# Wdr44, WD repeat-containing protein 44, Rattus norvegicus

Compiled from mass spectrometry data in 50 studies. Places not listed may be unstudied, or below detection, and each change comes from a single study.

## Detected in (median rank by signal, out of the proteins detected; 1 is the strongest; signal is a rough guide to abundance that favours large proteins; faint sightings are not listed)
lateral septum  rank 500 of 3800 (1 study)
neurointermediate lobe of pituitary  rank 1300 of 7400 (2 studies, 1100 to 1400)
trigeminal ganglion  rank 1200 of 4800 (1 study)
medial amygdala  rank 1300 of 4500 (1 study)
hippocampus  rank 1500 of 4600 (8 studies, middle half 1300 to 2000)
medial prefrontal cortex  rank 1600 of 4500 (1 study)
INS-1 832/13 cells  rank 1400 of 3200 (1 study)
frontal cortex  rank 1900 of 5800 (2 studies, 1100 to 2600)
spinal cord  rank 2100 of 5500 (4 studies, 1900 to 3200)
PC12 cells  rank 1600 of 2900 (2 studies, 960 to 2200)
cultured neuronal cells  rank 2500 of 6300 (1 study)
NR8383 cells  rank 2400 of 6000 (1 study)
cerebral cortex  rank 2000 of 3900 (1 study)
prostate  rank 2000 of 3900 (1 study)
neocortex  rank 1800 of 3300 (1 study)
brain  rank 1900 of 3300 (5 studies, 1400 to 2400)
lung  rank 2800 of 7600 (2 studies, 2300 to 3400)
R28 cells  rank 2200 of 4200 (1 study)
INS-1E cells  rank 3500 of 10000 (1 study)
primitive heart tube  rank 3000 of 7100 (1 study)
nucleus accumbens  rank 2800 of 5900 (2 studies, 2500 to 3100)
cortical neurons  rank 2500 of 4700 (1 study)
left atrium  rank 2800 of 5600 (1 study)
cerebellum molecular layer  rank 2700 of 5100 (1 study)
cardiomyocytes  rank 2800 of 5500 (1 study)
right atrium  rank 2900 of 5700 (1 study)
right ventricle  rank 2900 of 5300 (1 study)
left ventricle  rank 3000 of 5400 (1 study)
glomerulus  rank 3300 of 6200 (1 study)
cerebellar white matter  rank 2900 of 4900 (1 study)
kidney  rank 3800 of 7600 (2 studies, 2600 to 4900)
heart  rank 3500 of 6400 (3 studies, 1200 to 3900)
heart primordium  rank 3700 of 7200 (1 study)
INS-1 cells  rank 3100 of 5000 (1 study)
bone marrow mesenchymal stromal cells  rank 5100 of 7300 (1 study)

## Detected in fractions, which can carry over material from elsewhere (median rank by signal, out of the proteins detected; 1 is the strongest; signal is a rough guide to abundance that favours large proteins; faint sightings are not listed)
frontal cortex, synaptosomes  rank 1200 of 6700 (1 study)
L6 myoblasts, membranes  rank 1200 of 6200 (1 study)
INS-1E cells, cytoplasm  rank 1500 of 6800 (1 study)

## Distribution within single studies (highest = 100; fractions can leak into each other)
fractions of INS-1E cells: cytoplasm 100, whole 28, nucleus 3, membranes 2

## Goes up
angiotumoroid (tumor cells plus microvascular fragments) vs tumor cell spheroid — angiotumoroids of primary rat breast tumor cells co-cultured with adipose-derived microvascular fragments in low-attachment culture vs spheroids of primary rat breast tumor cells grown in low-attachment culture — 1.6-fold (n=4)
ATG5 knockout vs wild type — rat PC12 cells (total cell lysate) — 1.7-fold (n=3)

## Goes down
7-day myotubes vs undifferentiated myoblasts — membrane-enriched fraction of rat L6 myoblast cell line differentiated into myotubes — 1.5-fold (n=3)

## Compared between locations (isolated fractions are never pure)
defect callus with scaffold vs contralateral bone, diabetic rats, 21 days — femoral bone tissue of rats — 1.8-fold higher (n=4)
cytoplasm vs total lysate — Rattus norvegicus INS-1E cells — 2.6-fold higher (n=3)
membrane fraction vs total lysate — Rattus norvegicus INS-1E cells — 12-fold lower (n=3)
nucleus vs total lysate — Rattus norvegicus INS-1E cells — 9.4-fold lower (n=3)
tubules vs glomeruli, after ex vivo perifusion — Rattus norvegicus — 6.8-fold lower (n=3)